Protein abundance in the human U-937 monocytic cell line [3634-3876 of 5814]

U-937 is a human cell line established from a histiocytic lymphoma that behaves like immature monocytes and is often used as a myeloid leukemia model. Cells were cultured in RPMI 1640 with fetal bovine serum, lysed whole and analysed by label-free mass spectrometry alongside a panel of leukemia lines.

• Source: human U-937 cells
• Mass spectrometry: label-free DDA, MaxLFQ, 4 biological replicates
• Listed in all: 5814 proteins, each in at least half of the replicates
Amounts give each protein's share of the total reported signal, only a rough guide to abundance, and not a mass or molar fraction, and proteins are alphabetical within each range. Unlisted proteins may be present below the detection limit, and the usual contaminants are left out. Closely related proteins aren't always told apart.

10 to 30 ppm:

| symbol | protein name |
| --- | --- |
| AACS | Acetoacetyl-CoA synthetase |
| ABHD16A | Phosphatidylserine lipase ABHD16A |
| ABT1 | Activator of basal transcription 1 |
| ACOT9 | Acyl-coenzyme A thioesterase 9, mitochondrial |
| AFTPH | Aftiphilin |
| AGL | Glycogen debranching enzyme |
| AKAP13 | A-kinase anchor protein 13 |
| ALDH6A1 | Methylmalonate-semialdehyde/malonate-semialdehyde dehydrogenase [acylating], mitochondrial |
| ALG1 | Chitobiosyldiphosphodolichol beta-mannosyltransferase |
| ANKRD10 | Ankyrin repeat domain-containing protein 10 |
| ANKS1A | Ankyrin repeat and SAM domain-containing protein 1A |
| ARMC8 | Armadillo repeat-containing protein 8 |
| ARPC1A | Actin-related protein 2/3 complex subunit 1A |
| ASNS | Asparagine synthetase [glutamine-hydrolyzing] |
| ATAD2B | ATPase family AAA domain-containing protein 2B |
| ATP2B1 | Plasma membrane calcium-transporting ATPase 1 |
| ATRN | Attractin |
| AURKA | Aurora kinase A |
| AZU1 | Azurocidin |
| BCS1L | Mitochondrial chaperone BCS1 |
| C11orf54 | Ester hydrolase C11orf54 |
| C1orf50 | Uncharacterized protein C1orf50 |
| CASP6 | Caspase-6 |
| CDCA8 | Borealin |
| CDK7 | Cyclin-dependent kinase 7 |
| CDK9 | Cyclin-dependent kinase 9 |
| CENPC | Centromere protein C |
| CEP350 | Centrosome-associated protein 350 |
| CEP85 | Centrosomal protein of 85 kDa |
| CETN2 | Centrin-2 |
| CHD3 | Chromodomain-helicase-DNA-binding protein 3 |
| CHEK2 | Serine/threonine-protein kinase Chk2 |
| CHTF18 | Chromosome transmission fidelity protein 18 homolog |
| COA3 | Cytochrome c oxidase assembly factor 3 homolog, mitochondrial |
| COG3 | Conserved oligomeric Golgi complex subunit 3 |
| COQ5 | 2-methoxy-6-polyprenyl-1,4-benzoquinol methylase, mitochondrial |
| COX15 | Heme A synthase COX15 |
| COX7A2 | Cytochrome c oxidase subunit 7A2, mitochondrial |
| CPSF4 | Cleavage and polyadenylation specificity factor subunit 4 |
| CST3 | Cystatin-C |
| CTH | Cystathionine gamma-lyase |
| CUSTOS | Protein CUSTOS |
| DAXX | Death domain-associated protein 6 |
| DBT | Lipoamide acyltransferase component of branched-chain alpha-keto acid dehydrogenase complex, mitochondrial |
| DCTN3 | Dynactin subunit 3 |
| DEGS1 | Sphingolipid delta(4)-desaturase DES1 |
| DENND4A | C-myc promoter-binding protein |
| DNAJC19 | Mitochondrial import inner membrane translocase subunit TIM14 |
| DNMBP | Dynamin-binding protein |
| DNMT3A | DNA (cytosine-5)-methyltransferase 3A |
| DPH2 | 2-(3-amino-3-carboxypropyl)histidine synthase subunit 2 |
| DPH5 | Diphthine methyl ester synthase |
| DPYD | Dihydropyrimidine dehydrogenase [NADP(+)] |
| DSN1 | Kinetochore-associated protein DSN1 homolog |
| DYNC1LI2 | Cytoplasmic dynein 1 light intermediate chain 2 |
| DYRK1A | Dual specificity tyrosine-phosphorylation-regulated kinase 1A |
| ELMO2 | Engulfment and cell motility protein 2 |
| EMC2 | ER membrane protein complex subunit 2 |
| ENO2 | Gamma-enolase |
| EPB41L2 | Band 4.1-like protein 2 |
| ERI3 | ERI1 exoribonuclease 3 |
| EVL | Ena/VASP-like protein |
| EXOSC1 | Exosome complex component CSL4 |
| FAM210A | Protein FAM210A |
| FAM32A | Protein FAM32A |
| FAM91A1 | Protein FAM91A1 |
| FGFR1OP2 | FGFR1 oncogene partner 2 |
| FHIP2A | FHF complex subunit HOOK interacting protein 2A |
| FKBPL | FK506-binding protein-like |
| FN3KRP | Ketosamine-3-kinase |
| FOXRED1 | FAD-dependent oxidoreductase domain-containing protein 1 |
| FTSJ1 | tRNA (cytidine(32)/guanosine(34)-2'-O)-methyltransferase |
| FXR2 | RNA-binding protein FXR2 |
| FYTTD1 | UAP56-interacting factor |
| GNB1L | Guanine nucleotide-binding protein subunit beta-like protein 1 |
| GNE | Bifunctional UDP-N-acetylglucosamine 2-epimerase/N-acetylmannosamine kinase |
| GPAA1 | GPI-anchor transamidase component GPAA1 |
| GPATCH8 | G patch domain-containing protein 8 |
| GUK1 | Guanylate kinase |
| HERC1 | Probable E3 ubiquitin-protein ligase HERC1 |
| HIGD2A | HIG1 domain family member 2A, mitochondrial |
| HIKESHI | Protein Hikeshi |
| IAH1 | Isoamyl acetate-hydrolyzing esterase 1 homolog |
| INTS2 | Integrator complex subunit 2 |
| IVD | Isovaleryl-CoA dehydrogenase, mitochondrial |
| IVNS1ABP | Influenza virus NS1A-binding protein |
| JAK1 | Tyrosine-protein kinase JAK1 |
| JMJD6 | Bifunctional arginine demethylase and lysyl-hydroxylase JMJD6 |
| KCMF1 | E3 ubiquitin-protein ligase KCMF1 |
| KGD4 | Alpha-ketoglutarate dehydrogenase component 4 |
| KHDC4 | KH homology domain-containing protein 4 |
| KIF1B | Kinesin-like protein KIF1B |
| KIN | DNA/RNA-binding protein KIN17 |
| LDAH | Lipid droplet-associated hydrolase |
| LDB1 | LIM domain-binding protein 1 |
| LGALS12 | Galectin-12 |
| LPP | Lipoma-preferred partner |
| LRWD1 | Leucine-rich repeat and WD repeat-containing protein 1 |
| LSM14B | Protein LSM14 homolog B |
| MAP3K3 | Mitogen-activated protein kinase kinase kinase 3 |
| MAPT | Microtubule-associated protein tau |
| MBLAC2 | Acyl-coenzyme A thioesterase MBLAC2 |
| MBP | Myelin basic protein |
| MCM3AP | Germinal-center associated nuclear protein |
| MED12 | Mediator of RNA polymerase II transcription subunit 12 |
| MED23 | Mediator of RNA polymerase II transcription subunit 23 |
| MED8 | Mediator of RNA polymerase II transcription subunit 8 |
| METTL1 | tRNA (guanine-N(7)-)-methyltransferase |
| METTL2B/METTL2A | tRNA N(3)-cytidine methyltransferase METTL2B |
| MKLN1 | Muskelin |
| MMAB | Corrinoid adenosyltransferase MMAB |
| MOB3A | MOB kinase activator 3A |
| MPC1 | Mitochondrial pyruvate carrier 1 |
| MPP7 | MAGUK p55 subfamily member 7 |
| MRFAP1 | MORF4 family-associated protein 1 |
| MRPL18 | Large ribosomal subunit protein uL18m |
| MRPL27 | Large ribosomal subunit protein bL27m |
| MRPL40 | Large ribosomal subunit protein mL40 |
| MRPL41 | Large ribosomal subunit protein mL41 |
| MSI2 | RNA-binding protein Musashi homolog 2 |
| MTF2 | Metal-response element-binding transcription factor 2 |
| MTM1 | Myotubularin |
| MTRR | Methionine synthase reductase |
| NAA20 | N-alpha-acetyltransferase 20 |
| NANP | N-acylneuraminate-9-phosphatase |
| NCEH1 | Neutral cholesterol ester hydrolase 1 |
| NCF2 | Neutrophil cytosol factor 2 |
| NDUFB1 | NADH dehydrogenase [ubiquinone] 1 beta subcomplex subunit 1 |
| NDUFB4 | NADH dehydrogenase [ubiquinone] 1 beta subcomplex subunit 4 |
| NDUFB5 | NADH dehydrogenase [ubiquinone] 1 beta subcomplex subunit 5, mitochondrial |
| NIPSNAP1 | Protein NipSnap homolog 1 |
| NMRAL1 | NmrA-like family domain-containing protein 1 |
| NOP10 | H/ACA ribonucleoprotein complex subunit 3 |
| NR2C2AP | Nuclear receptor 2C2-associated protein |
| NUDT16L1 | Tudor-interacting repair regulator protein |
| NUDT2 | Bis(5'-nucleosyl)-tetraphosphatase [asymmetrical] |
| NUDT9 | ADP-ribose pyrophosphatase, mitochondrial |
| NXN | Nucleoredoxin |
| OTUD4 | OTU domain-containing protein 4 |
| OTULIN | Ubiquitin thioesterase otulin |
| PARVB | Beta-parvin |
| PATZ1 | POZ-, AT hook-, and zinc finger-containing protein 1 |
| PDPR | Pyruvate dehydrogenase phosphatase regulatory subunit, mitochondrial |
| PGGT1B | Geranylgeranyl transferase type-1 subunit beta |
| PHF8 | Histone lysine demethylase PHF8 |
| PHKB | Phosphorylase b kinase regulatory subunit beta |
| PI4KB | Phosphatidylinositol 4-kinase beta |
| PIAS1 | E3 SUMO-protein ligase PIAS1 |
| PNKD | Probable thioesterase PNKD |
| POLR2M | DNA-directed RNA polymerase II subunit GRINL1A, isoforms 4/5 |
| PPCS | Phosphopantothenate--cysteine ligase |
| PPOX | Protoporphyrinogen oxidase |
| PREPL | Prolyl endopeptidase-like |
| PRMT7 | Protein arginine N-methyltransferase 7 |
| PRNP | Major prion protein |
| PTMS | Parathymosin |
| PUDP | Pseudouridine-5'-phosphatase |
| QDPR | Dihydropteridine reductase |
| RAB11B | Ras-related protein Rab-11B |
| RAB27B | Ras-related protein Rab-27B |
| RAB31 | Ras-related protein Rab-31 |
| RALBP1 | RalA-binding protein 1 |
| RAP1A | Ras-related protein Rap-1A |
| RBM33 | RNA-binding protein 33 |
| REEP4 | Receptor expression-enhancing protein 4 |
| RHOT1 | Mitochondrial Rho GTPase 1 |
| RILPL2 | RILP-like protein 2 |
| RING1 | E3 ubiquitin-protein ligase RING1 |
| RIOX1 | Ribosomal oxygenase 1 |
| RIPK1 | Receptor-interacting serine/threonine-protein kinase 1 |
| RNASEL | 2-5A-dependent ribonuclease |
| RNGTT | mRNA-capping enzyme |
| RPF1 | Ribosome production factor 1 |
| RPS6KB1 | Ribosomal protein S6 kinase beta-1 |
| RPTOR | Regulatory-associated protein of mTOR |
| RRN3 | RNA polymerase I-specific transcription initiation factor RRN3 |
| RRP36 | Ribosomal RNA processing protein 36 homolog |
| RSL24D1 | Probable ribosome biogenesis protein RLP24 |
| RUSF1 | RUS family member 1 |
| SCAF1 | Splicing factor, arginine/serine-rich 19 |
| SCLY | Selenocysteine lyase |
| SCYL2 | SCY1-like protein 2 |
| SDHC | Succinate dehydrogenase cytochrome b560 subunit, mitochondrial |
| SELENOO | Protein adenylyltransferase SelO, mitochondrial |
| SEPTIN8 | Septin-8 |
| SLC20A1 | Sodium-dependent phosphate transporter 1 |
| SLC25A20 | Mitochondrial carnitine/acylcarnitine carrier protein |
| SLC33A1 | Acetyl-coenzyme A transporter 1 |
| SLC39A10 | Zinc transporter ZIP10 |
| SLC39A7 | Zinc transporter SLC39A7 |
| SLC44A1 | Choline transporter-like protein 1 |
| SLU7 | Pre-mRNA-splicing factor SLU7 |
| SMAP1 | Stromal membrane-associated protein 1 |
| SMARCAD1 | SWI/SNF-related matrix-associated actin-dependent regulator of chromatin subfamily A containing DEAD/H box 1 |
| SMYD3 | Histone-lysine N-methyltransferase SMYD3 |
| SNX17 | Sorting nexin-17 |
| SNX8 | Sorting nexin-8 |
| SOAT1 | Sterol O-acyltransferase 1 |
| SSBP3 | Single-stranded DNA-binding protein 3 |
| STX12 | Syntaxin-12 |
| STXBP1 | Syntaxin-binding protein 1 |
| STXBP5 | Syntaxin-binding protein 5 |
| TAF4 | Transcription initiation factor TFIID subunit 4 |
| TBC1D10B | TBC1 domain family member 10B |
| TCF3 | Transcription factor E2-alpha |
| TEX2 | Testis-expressed protein 2 |
| TFAP4 | Transcription factor AP-4 |
| THADA | tRNA (32-2'-O)-methyltransferase regulator THADA |
| TIMM17B | Mitochondrial import inner membrane translocase subunit Tim17-B |
| TJP2 | Tight junction protein 2 |
| TMED1 | Transmembrane emp24 domain-containing protein 1 |
| TMEM161A | Transmembrane protein 161A |
| TMEM38B | Trimeric intracellular cation channel type B |
| TMEM41B | Transmembrane protein 41B |
| TMEM87A | Transmembrane protein 87A |
| TMF1 | TATA element modulatory factor |
| TNFAIP8L2 | Tumor necrosis factor alpha-induced protein 8-like protein 2 |
| TOX4 | TOX high mobility group box family member 4 |
| TRAFD1 | TRAF-type zinc finger domain-containing protein 1 |
| TRAM1 | Translocating chain-associated membrane protein 1 |
| TSPAN3 | Tetraspanin-3 |
| TTC9C | Tetratricopeptide repeat protein 9C |
| TXNL4A | Thioredoxin-like protein 4A |
| UBAC2 | Ubiquitin-associated domain-containing protein 2 |
| UBE2E2 | Ubiquitin-conjugating enzyme E2 E2 |
| UBE2G1 | Ubiquitin-conjugating enzyme E2 G1 |
| UBR1 | E3 ubiquitin-protein ligase UBR1 |
| UBR2 | E3 ubiquitin-protein ligase UBR2 |
| UBXN6 | UBX domain-containing protein 6 |
| UNC93B1 | Protein unc-93 homolog B1 |
| UNG | Uracil-DNA glycosylase |
| USE1 | Vesicle transport protein USE1 |
| USP36 | Ubiquitin carboxyl-terminal hydrolase 36 |
| VAV3 | Guanine nucleotide exchange factor VAV3 |
| VPS45 | Vacuolar protein sorting-associated protein 45 |
| VTI1B | Vesicle transport through interaction with t-SNAREs homolog 1B |
| WARS2 | Tryptophan--tRNA ligase, mitochondrial |
| WDR48 | WD repeat-containing protein 48 |
| XXYLT1 | Xyloside xylosyltransferase 1 |
| YTHDC2 | 3'-5' RNA helicase YTHDC2 |
| YTHDF1 | YTH domain-containing family protein 1 |
| ZGPAT | Zinc finger CCCH-type with G patch domain-containing protein |
| ZNF787 | Zinc finger protein 787 |